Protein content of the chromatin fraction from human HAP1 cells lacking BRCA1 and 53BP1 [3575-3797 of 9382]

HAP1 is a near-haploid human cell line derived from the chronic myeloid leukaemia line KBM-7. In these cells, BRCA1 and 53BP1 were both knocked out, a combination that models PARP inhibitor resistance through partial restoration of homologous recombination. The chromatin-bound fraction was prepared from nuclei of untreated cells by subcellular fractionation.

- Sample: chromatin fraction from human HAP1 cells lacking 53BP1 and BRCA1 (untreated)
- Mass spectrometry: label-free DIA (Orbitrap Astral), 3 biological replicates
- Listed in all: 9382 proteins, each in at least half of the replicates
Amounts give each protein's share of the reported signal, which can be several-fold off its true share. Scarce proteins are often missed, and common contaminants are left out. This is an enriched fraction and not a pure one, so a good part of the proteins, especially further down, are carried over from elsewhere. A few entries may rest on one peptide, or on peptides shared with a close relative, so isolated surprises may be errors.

| rank | symbol | protein | amount (ppm) | usual location |
| --- | --- | --- | --- | --- |
| 3575 | BICD2 | Protein bicaudal D homolog 2 | 34 | Golgi and cytoplasm |
| 3576 | PLA2G15 | Lysosomal phospholipase A and acyltransferase | 34 | lysosome and secreted |
| 3577 | LCMT1 | Leucine carboxyl methyltransferase 1 | 34 |  |
| 3578 | IQGAP2 | Ras GTPase-activating-like protein IQGAP2 | 34 |  |
| 3579 | AP1S2 | AP-1 complex subunit sigma-2 | 34 | Golgi and cytoplasmic vesicle membrane |
| 3580 | MVB12A | Multivesicular body subunit 12A | 34 | cytoplasm and nucleus |
| 3581 | NEDD4L | E3 ubiquitin-protein ligase NEDD4-like | 34 | cytoplasm and Golgi |
| 3582 | SRBD1 | S1 RNA-binding domain-containing protein 1 | 34 |  |
| 3583 | OXA1L | Mitochondrial inner membrane protein OXA1L | 34 | mitochondrion |
| 3584 | SDF2 | Stromal cell-derived factor 2 | 34 | secreted |
| 3585 | ARG2 | Arginase-2, mitochondrial | 34 | mitochondrion |
| 3586 | MRPL3 | Large ribosomal subunit protein uL3m | 34 | mitochondrion |
| 3587 | CDC27 | Cell division cycle protein 27 homolog | 34 | nucleus and cytoplasm |
| 3588 | SYF2 | Pre-mRNA-splicing factor SYF2 | 34 | nucleus |
| 3589 | PDK1 | [Pyruvate dehydrogenase (acetyl-transferring)] kinase isozyme 1, mitochondrial | 34 | mitochondrion |
| 3590 | GXYLT1 | Glucoside xylosyltransferase 1 | 34 | membrane |
| 3591 | BMI1 | Polycomb complex protein BMI-1 | 34 | nucleus and cytoplasm |
| 3592 | CRABP2/CRABP1 | Cellular retinoic acid-binding protein 2 | 34 | cytoplasm and endoplasmic reticulum |
| 3593 | ZNF579 | Zinc finger protein 579 | 34 | nucleus |
| 3594 | EPN2 | Epsin-2 | 34 | cytoplasm and cytoplasmic vesicle |
| 3595 | DHX40 | Probable ATP-dependent RNA helicase DHX40 | 34 |  |
| 3596 | CSNK1E | Casein kinase I isoform epsilon | 34 | cytoplasm and nucleus |
| 3597 | NIF3L1 | NIF3-like protein 1 | 34 | cytoplasm and nucleus |
| 3598 | BCL2L13 | Bcl-2-like protein 13 | 34 | mitochondrion and nucleus |
| 3599 | MAGED1 | Melanoma-associated antigen D1 | 34 | cytoplasm and cell membrane |
| 3600 | PPP6R2 | Serine/threonine-protein phosphatase 6 regulatory subunit 2 | 34 | cytoplasm |
| 3601 | GALE | UDP-glucose 4-epimerase | 34 |  |
| 3602 | UBE2Q1/UBE2Q2 | Ubiquitin-conjugating enzyme E2 Q1 | 34 | nucleus and cell projection |
| 3603 | RDH10 | Retinol dehydrogenase 10 | 34 | microsome membrane and endoplasmic reticulum |
| 3604 | RNF113A | E3 ubiquitin-protein ligase RNF113A | 34 | nucleus |
| 3605 | PUS7L | Pseudouridylate synthase PUS7L | 34 |  |
| 3606 | CLPTM1L | Lipid scramblase CLPTM1L | 34 | endoplasmic reticulum |
| 3607 | ITGA4 | Integrin alpha-4 | 34 | membrane |
| 3608 | PPIL2 | RING-type E3 ubiquitin-protein ligase PPIL2 | 34 | nucleus |
| 3609 | MAGEE1 | Melanoma-associated antigen E1 | 34 | cytoplasm and perinuclear region |
| 3610 | DNAH1 | Dynein axonemal heavy chain 1 | 33 | cytoplasm and cytoskeleton |
| 3611 | CAMK2B/CAMK2G | Calcium/calmodulin-dependent protein kinase type II subunit beta | 33 | cytoplasm and cytoskeleton |
| 3612 | WDFY1 | WD repeat and FYVE domain-containing protein 1 | 33 | early endosome |
| 3613 | LZTFL1 | Leucine zipper transcription factor-like protein 1 | 33 | cytoplasm |
| 3614 | ARFIP1 | Arfaptin-1 | 33 | Golgi |
| 3615 | GPRASP2 | G-protein coupled receptor-associated sorting protein 2 | 33 |  |
| 3616 | EEFSEC | Selenocysteine-specific elongation factor | 33 | cytoplasm and nucleus |
| 3617 | NAGA | Alpha-N-acetylgalactosaminidase | 33 | lysosome |
| 3618 | KPNA6 | Importin subunit alpha-7 | 33 |  |
| 3619 | APBB1 | Amyloid beta precursor protein binding family B member 1 | 33 | cell membrane and cytoplasm |
| 3620 | QTRT1 | Queuine tRNA-ribosyltransferase catalytic subunit 1 | 33 | cytoplasm and mitochondrion |
| 3621 | PXMP2 | Peroxisomal membrane protein 2 | 33 | peroxisome |
| 3622 | PARD6B | Partitioning defective 6 homolog beta | 33 | cytoplasm and cell membrane |
| 3623 | DSP | Desmoplakin | 33 | cell junction and desmosome |
| 3624 | UBE2E2 | Ubiquitin-conjugating enzyme E2 E2 | 33 |  |
| 3625 | PDCD2L | Programmed cell death protein 2-like | 33 |  |
| 3626 | BCORL1 | BCL-6 corepressor-like protein 1 | 33 | nucleus |
| 3627 | NME7 | Nucleoside diphosphate kinase homolog 7 | 33 | cytoplasm and cytoskeleton |
| 3628 | RCN3 | Reticulocalbin-3 | 33 | endoplasmic reticulum |
| 3629 | DUSP23 | Dual specificity protein phosphatase 23 | 33 | cytoplasm and cytosol |
| 3630 | HSF1 | Heat shock factor protein 1 | 33 | nucleus and cytoplasm |
| 3631 | SLAIN2 | SLAIN motif-containing protein 2 | 33 | cytoplasm and cytoskeleton |
| 3632 | STXBP3 | Syntaxin-binding protein 3 | 33 | cytoplasm and cytosol |
| 3633 | GPATCH8 | G patch domain-containing protein 8 | 33 |  |
| 3634 | ATAD3B/ATAD3A | ATPase family AAA domain-containing protein 3B | 33 | mitochondrion |
| 3635 | DNAJC13 | DnaJ homolog subfamily C member 13 | 33 | early endosome and early endosome membrane |
| 3636 | PEX19 | Peroxisomal biogenesis factor 19 | 33 | cytoplasm and peroxisome |
| 3637 | CUX1 | Homeobox protein cut-like 1 | 33 | nucleus |
| 3638 | RUFY3/RUFY2/RUFY1 | Protein RUFY3 | 33 | cytoplasm and endomembrane system |
| 3639 | SPDL1 | Protein Spindly | 33 | cytoplasm and cytoskeleton |
| 3640 | TCF20 | Transcription factor 20 | 33 | nucleus |
| 3641 | GADD45GIP1 | Large ribosomal subunit protein mL64 | 33 | mitochondrion and nucleus |
| 3642 | ROBO1 | Roundabout homolog 1 | 33 | cell membrane and cell projection |
| 3643 | WDR89 | WD repeat-containing protein 89 | 33 |  |
| 3644 | RNF214 | RING finger protein 214 | 33 |  |
| 3645 | ANAPC4 | Anaphase-promoting complex subunit 4 | 33 | nucleus |
| 3646 | PHF8 | Histone lysine demethylase PHF8 | 33 | nucleus and nucleolus |
| 3647 | USP11 | Ubiquitin carboxyl-terminal hydrolase 11 | 33 | nucleus and cytoplasm |
| 3648 | PEX3 | Peroxisomal biogenesis factor 3 | 33 | peroxisome |
| 3649 | VRK2 | Serine/threonine-protein kinase VRK2 | 33 | cytoplasm and endoplasmic reticulum |
| 3650 | TEX30 | Testis-expressed protein 30 | 33 |  |
| 3651 | PCYT2 | Ethanolamine-phosphate cytidylyltransferase | 33 |  |
| 3652 | TRIM65 | E3 ubiquitin-protein ligase TRIM65 | 33 | cytoplasm |
| 3653 | ALG5 | Dolichyl-phosphate beta-glucosyltransferase | 33 | endoplasmic reticulum |
| 3654 | TNS3 | Tensin-3 | 33 | cell junction and focal adhesion |
| 3655 | ACTMAP | Actin maturation protease | 33 | cytoplasm |
| 3656 | TNIP2 | TNFAIP3-interacting protein 2 | 33 | cytoplasm and nucleus |
| 3657 | HS1BP3 | HCLS1-binding protein 3 | 33 |  |
| 3658 | CDC42BPA/CDC42BPB | Serine/threonine-protein kinase MRCK alpha | 33 | cytoplasm and cell projection |
| 3659 | THUMPD1 | THUMP domain-containing protein 1 | 33 |  |
| 3660 | SNX4 | Sorting nexin-4 | 33 | early endosome membrane |
| 3661 | YAF2/RYBP | YY1-associated factor 2 | 33 | nucleus |
| 3662 | KHK | Ketohexokinase | 33 |  |
| 3663 | PARG | Poly(ADP-ribose) glycohydrolase | 33 | nucleus and cytoplasm |
| 3664 | ARMC10 | Armadillo repeat-containing protein 10 | 33 | endoplasmic reticulum and mitochondrion |
| 3665 | MED1 | Mediator of RNA polymerase II transcription subunit 1 | 33 | nucleus |
| 3666 | NELFA | Negative elongation factor A | 33 | nucleus |
| 3667 | METTL25B | Methyltransferase-like protein 25B | 33 | membrane |
| 3668 | CASP7 | Caspase-7 | 33 | cytoplasm and cytosol |
| 3669 | SPG21 | Maspardin | 33 | cytoplasm and cytosol |
| 3670 | GCFC2 | Intron Large complex component GCFC2 | 33 | nucleus and nucleoplasm |
| 3671 | ABCB7 | Iron-sulfur clusters transporter ABCB7, mitochondrial | 33 | mitochondrion |
| 3672 | PTP4A1 | Protein tyrosine phosphatase type IVA 1 | 33 | cell membrane and early endosome |
| 3673 | SUFU | Suppressor of fused homolog | 33 | cytoplasm and nucleus |
| 3674 | ARHGEF18 | Rho guanine nucleotide exchange factor 18 | 33 | cytoplasm and cytoskeleton |
| 3675 | BOD1L1/BOD1 | Biorientation of chromosomes in cell division protein 1-like 1 | 33 | chromosome |
| 3676 | FCF1 | rRNA-processing protein FCF1 homolog | 33 | nucleus and nucleolus |
| 3677 | CLP1 | Polyribonucleotide 5'-hydroxyl-kinase Clp1 | 33 | nucleus |
| 3678 | NDUFA2 | NADH dehydrogenase [ubiquinone] 1 alpha subcomplex subunit 2 | 33 | mitochondrion |
| 3679 | GK | Glycerol kinase | 33 | mitochondrion and nucleus |
| 3680 | RTN4IP1 | NAD(P)H oxidoreductase RTN4IP1, mitochondrial | 33 | mitochondrion |
| 3681 | JAGN1 | Protein jagunal homolog 1 | 32 | endoplasmic reticulum |
| 3682 | OSBPL11/OSBPL10 | Oxysterol-binding protein-related protein 11 | 32 | late endosome membrane and Golgi |
| 3683 | SRA1 | Steroid receptor RNA activator 1 | 32 | nucleus and cytoplasm |
| 3684 | SAPCD2 | Suppressor APC domain-containing protein 2 | 32 | cytoplasm and nucleus |
| 3685 | ETNK1 | Ethanolamine kinase 1 | 32 | cytoplasm |
| 3686 | MICAL3 | [F-actin]-monooxygenase MICAL3 | 32 | cytoplasm and cell cortex |
| 3687 | RFX1 | MHC class II regulatory factor RFX1 | 32 | nucleus |
| 3688 | UBL7 | Ubiquitin-like protein 7 | 32 |  |
| 3689 | MPLKIP | M-phase-specific PLK1-interacting protein | 32 | nucleus and cytoplasm |
| 3690 | ATAD1 | Outer mitochondrial transmembrane helix translocase | 32 | mitochondrion and peroxisome |
| 3691 | METTL14 | N(6)-adenosine-methyltransferase non-catalytic subunit METTL14 | 32 | nucleus |
| 3692 | ANKS1A | Ankyrin repeat and SAM domain-containing protein 1A | 32 | cytoplasm and cell projection |
| 3693 | RPS6KA2/TLK2/TLK1 | Ribosomal protein S6 kinase alpha-2 | 32 | nucleus and cytoplasm |
| 3694 | BCL10 | B-cell lymphoma/leukemia 10 | 32 | cytoplasm and perinuclear region |
| 3695 | MYH14 | Myosin-14 | 32 |  |
| 3696 | DNMT3A | DNA (cytosine-5)-methyltransferase 3A | 32 | nucleus and chromosome |
| 3697 | FNDC3A | Fibronectin type-III domain-containing protein 3A | 32 | Golgi |
| 3698 | MICU1 | Calcium uptake protein 1, mitochondrial | 32 | mitochondrion |
| 3699 | CHKB | Choline/ethanolamine kinase | 32 |  |
| 3700 | MRPL18 | Large ribosomal subunit protein uL18m | 32 | mitochondrion |
| 3701 | EMC4 | ER membrane protein complex subunit 4 | 32 | endoplasmic reticulum |
| 3702 | OGDHL | 2-oxoglutarate dehydrogenase-like, mitochondrial | 32 | mitochondrion |
| 3703 | FERMT2 | Fermitin family homolog 2 | 32 | cytoplasm and cell cortex |
| 3704 | VARS2 | Valine--tRNA ligase, mitochondrial | 32 | mitochondrion |
| 3705 | CDC42EP4 | Cdc42 effector protein 4 | 32 | endomembrane system and cytoplasm |
| 3706 | GNAI1 | Guanine nucleotide-binding protein G(i) subunit alpha-1 | 32 | nucleus and cytoplasm |
| 3707 | CENPC | Centromere protein C | 32 | nucleus and chromosome |
| 3708 | ECD | Protein ecdysoneless homolog | 32 | cytoplasm and nucleus |
| 3709 | EML2 | Echinoderm microtubule-associated protein-like 2 | 32 | cytoplasm and cytoskeleton |
| 3710 | KDM1B | Lysine-specific histone demethylase 2 | 32 | nucleus and chromosome |
| 3711 | RBM27 | RNA-binding protein 27 | 32 | cytoplasm and nucleus |
| 3712 | PPM1B | Protein phosphatase 1B | 32 | cytoplasm and cytosol |
| 3713 | UBE2H | Ubiquitin-conjugating enzyme E2 H | 32 |  |
| 3714 | PCGF6 | Polycomb group RING finger protein 6 | 32 | nucleus |
| 3715 | ALPL | Alkaline phosphatase, tissue-nonspecific isozyme | 32 | cell membrane and extracellular vesicle membrane |
| 3716 | LEO1 | RNA polymerase-associated protein LEO1 | 32 | nucleus |
| 3717 | CTNNAL1 | Alpha-catulin | 32 | cytoplasm and cytoskeleton |
| 3718 | CELF2/CELF1 | CUGBP Elav-like family member 2 | 32 | nucleus and cytoplasm |
| 3719 | UHRF2 | E3 ubiquitin-protein ligase UHRF2 | 32 | nucleus and chromosome |
| 3720 | PIP4K2A | Phosphatidylinositol 5-phosphate 4-kinase type-2 alpha | 32 | cell membrane and nucleus |
| 3721 | BRAT1 | Integrator complex assembly factor BRAT1 | 32 | nucleus and cytoplasm |
| 3722 | SKP2 | S-phase kinase-associated protein 2 | 32 | cytoplasm and nucleus |
| 3723 | INTS12 | Integrator complex subunit 12 | 32 | nucleus |
| 3724 | TSR3 | 18S rRNA aminocarboxypropyltransferase | 32 | cytoplasm |
| 3725 | P3H2 | Prolyl 3-hydroxylase 2 | 32 | endoplasmic reticulum and sarcoplasmic reticulum |
| 3726 | VPS33B | Vacuolar protein sorting-associated protein 33B | 32 | late endosome membrane and lysosome |
| 3727 | IRF2BPL | Probable E3 ubiquitin-protein ligase IRF2BPL | 32 | nucleus |
| 3728 | UBE3C | Ubiquitin-protein ligase E3C | 32 |  |
| 3729 | RALYL | RNA-binding Raly-like protein | 32 |  |
| 3730 | RIPOR1 | Rho family-interacting cell polarization regulator 1 | 32 | cytoplasm and Golgi |
| 3731 | BCL2L1 | Bcl-2-like protein 1 | 32 | mitochondrion and cytoplasmic vesicle |
| 3732 | ARID3B | AT-rich interactive domain-containing protein 3B | 32 | nucleus |
| 3733 | CSTF2T | Cleavage stimulation factor subunit 2 tau variant | 32 | nucleus |
| 3734 | STARD3NL | STARD3 N-terminal-like protein | 32 | late endosome membrane |
| 3735 | PPP4R2 | Serine/threonine-protein phosphatase 4 regulatory subunit 2 | 32 | cytoplasm and cytoskeleton |
| 3736 | CNPY3 | Protein canopy homolog 3 | 32 | endoplasmic reticulum |
| 3737 | RMI2 | RecQ-mediated genome instability protein 2 | 32 | nucleus |
| 3738 | PPCS | Phosphopantothenate--cysteine ligase | 32 |  |
| 3739 | WDR4 | tRNA (guanine-N(7)-)-methyltransferase non-catalytic subunit WDR4 | 32 | nucleus and chromosome |
| 3740 | ARFGEF2/ARFGEF1 | Brefeldin A-inhibited guanine nucleotide-exchange protein 2 | 32 | cytoplasm and membrane |
| 3741 | VPS26B | Vacuolar protein sorting-associated protein 26B | 32 | cytoplasm and membrane |
| 3742 | TP53I3 | Quinone oxidoreductase PIG3 | 32 |  |
| 3743 | NF1 | Neurofibromin | 32 | nucleus and nucleolus |
| 3744 | INF2 | Inverted formin-2 | 32 | cytoplasm and perinuclear region |
| 3745 | DPP9 | Dipeptidyl peptidase 9 | 32 | cytoplasm and cytosol |
| 3746 | EIF2D | Eukaryotic translation initiation factor 2D | 32 | cytoplasm |
| 3747 | CDKN2A | Tumor suppressor ARF | 32 | nucleus and nucleolus |
| 3748 | PTPRK | Receptor-type tyrosine-protein phosphatase kappa | 32 | cell junction and adherens junction |
| 3749 | FSD1 | Fibronectin type III and SPRY domain-containing protein 1 | 32 | cytoplasm and cytoskeleton |
| 3750 | MEN1 | Menin | 32 | nucleus |
| 3751 | CCNA2 | Cyclin-A2 | 32 | nucleus and cytoplasm |
| 3752 | DPH6 | Diphthine--ammonia ligase | 32 |  |
| 3753 | PI4KA | Phosphatidylinositol 4-kinase alpha | 32 | cytoplasm and cell membrane |
| 3754 | ATF7IP | Activating transcription factor 7-interacting protein 1 | 32 | nucleus |
| 3755 | STAT5A/STAT5B | Signal transducer and activator of transcription 5A | 32 | cytoplasm and nucleus |
| 3756 | RANBP9 | Ran-binding protein 9 | 32 | cytoplasm and nucleus |
| 3757 | KNSTRN | Small kinetochore-associated protein | 32 | nucleus and chromosome |
| 3758 | FBXO10 | F-box only protein 10 | 32 | cytoplasm |
| 3759 | POLR3E | DNA-directed RNA polymerase III subunit RPC5 | 32 | nucleus |
| 3760 | STXBP2 | Syntaxin-binding protein 2 | 32 |  |
| 3761 | LIAT1 | Protein LIAT1 | 32 | nucleus and nucleolus |
| 3762 | PHIP | PH-interacting protein | 32 | nucleus |
| 3763 | IMPA2 | Inositol monophosphatase 2 | 32 | cytoplasm |
| 3764 | RNF181 | E3 ubiquitin-protein ligase RNF181 | 32 |  |
| 3765 | KAT7 | Histone acetyltransferase KAT7 | 32 | nucleus and chromosome |
| 3766 | PIH1D1 | PIH1 domain-containing protein 1 | 32 | nucleus |
| 3767 | UBA5 | Ubiquitin-like modifier-activating enzyme 5 | 32 | cytoplasm and nucleus |
| 3768 | CEP43 | Centrosomal protein 43 | 32 | cytoplasm and cytoskeleton |
| 3769 | MAZ/VEZF1/PATZ1 | Myc-associated zinc finger protein | 32 | nucleus |
| 3770 | UBE2B | Ubiquitin-conjugating enzyme E2 B | 31 | cell membrane and nucleus |
| 3771 | FAHD1 | Oxaloacetate tautomerase FAHD1, mitochondrial | 31 | mitochondrion and cytoplasm |
| 3772 | NOA1 | Nitric oxide-associated protein 1 | 31 | mitochondrion |
| 3773 | RWDD1 | RWD domain-containing protein 1 | 31 |  |
| 3774 | SATB1/SATB2 | DNA-binding protein SATB1 | 31 | nucleus and pml body |
| 3775 | OTUD6B | Deubiquitinase OTUD6B | 31 |  |
| 3776 | GSE1 | Genetic suppressor element 1 | 31 |  |
| 3777 | DCTN4 | Dynactin subunit 4 | 31 | cytoplasm and cytoskeleton |
| 3778 | NDUFB5 | NADH dehydrogenase [ubiquinone] 1 beta subcomplex subunit 5, mitochondrial | 31 | mitochondrion |
| 3779 | MCAM | Cell surface glycoprotein MUC18 | 31 | membrane |
| 3780 | ECI2 | Enoyl-CoA delta isomerase 2 | 31 | mitochondrion and peroxisome |
| 3781 | AIFM2 | Ferroptosis suppressor protein 1 | 31 | lipid droplet and cell membrane |
| 3782 | TBC1D5 | TBC1 domain family member 5 | 31 | endosome membrane and cytoplasmic vesicle |
| 3783 | METTL5 | rRNA N(6)-adenosine-methyltransferase METTL5 | 31 | nucleus and presynapse |
| 3784 | GOLGA5 | Golgin subfamily A member 5 | 31 | Golgi |
| 3785 | APTX | Aprataxin | 31 | nucleus and nucleoplasm |
| 3786 | PDGFRA/FLT1/MAPK3/… | Platelet-derived growth factor receptor alpha | 31 | cell membrane and cell projection |
| 3787 | SHCBP1 | SHC SH2 domain-binding protein 1 | 31 | midbody and cytoplasm |
| 3788 | PTGR3 | Prostaglandin reductase 3 | 31 | peroxisome |
| 3789 | PSMB8 | Proteasome subunit beta type-8 | 31 | cytoplasm and nucleus |
| 3790 | SCYL2 | SCY1-like protein 2 | 31 | cytoplasmic vesicle and clathrin-coated vesicle |
| 3791 | PKN3 | Serine/threonine-protein kinase N3 | 31 | nucleus and cytoplasm |
| 3792 | DNAJC19 | Mitochondrial import inner membrane translocase subunit TIM14 | 31 | mitochondrion |
| 3793 | ASCC3 | Activating signal cointegrator 1 complex subunit 3 | 31 | nucleus and cytoplasm |
| 3794 | ACAP2 | Arf-GAP with coiled-coil, ANK repeat and PH domain-containing protein 2 | 31 | cell membrane and endosome membrane |
| 3795 | PI4K2A | Phosphatidylinositol 4-kinase type 2-alpha | 31 | Golgi and membrane raft |
| 3796 | KIF16B | Kinesin-like protein KIF16B | 31 | cytoplasm and cytoskeleton |
| 3797 | PDRG1 | p53 and DNA damage-regulated protein 1 | 31 | cytoplasm |